PLPP4 – Phospholipid phosphatase 4 in Homo sapiens

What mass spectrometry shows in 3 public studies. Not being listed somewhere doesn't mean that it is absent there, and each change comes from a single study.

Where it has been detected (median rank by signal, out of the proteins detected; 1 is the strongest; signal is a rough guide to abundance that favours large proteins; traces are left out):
- ARPE-19 cells  no. 4400 of 8300 (1 study)

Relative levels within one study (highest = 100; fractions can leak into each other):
- fractions of MDA-MB-231 cells: large extracellular vesicles 100, blebbisomes 59, motile vesicles 36, small extracellular vesicles 26

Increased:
- iPSC-derived endothelial cells (day 21) vs undifferentiated iPSCs — human iPSC-derived endothelial cells vs human induced pluripotent stem cells — quantified only in iEC (n=3)

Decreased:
- LPS (24 h) vs untreated — differentiated polarized monolayers of human ARPE-19 cells — 1.8× (n=3)